**Prss56 Serine protease 56, Mus musculus**

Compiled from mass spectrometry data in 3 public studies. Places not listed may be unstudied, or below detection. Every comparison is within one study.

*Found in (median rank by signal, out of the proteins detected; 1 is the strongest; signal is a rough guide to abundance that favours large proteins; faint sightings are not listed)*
* tibialis anterior muscle  rank 1800 of 3000 (1 study)
* skeletal muscle  rank 2500 of 3800 (1 study)

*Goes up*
* mouse embryonic fibroblasts and early iPSC colonies during reprogramming with Yamanaka factors | CYLD-deficient vs wild-type, day 3 of reprogramming | 9.9-fold (n=3)
* mouse embryonic fibroblasts and early iPSC colonies during reprogramming with Yamanaka factors | CYLD-deficient vs wild-type, day 4 of reprogramming | 5-fold (n=3)

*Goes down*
* mouse embryonic fibroblasts and early iPSC colonies during reprogramming with Yamanaka factors | day 3 vs day 0 of reprogramming, wild-type | 4-fold (n=3)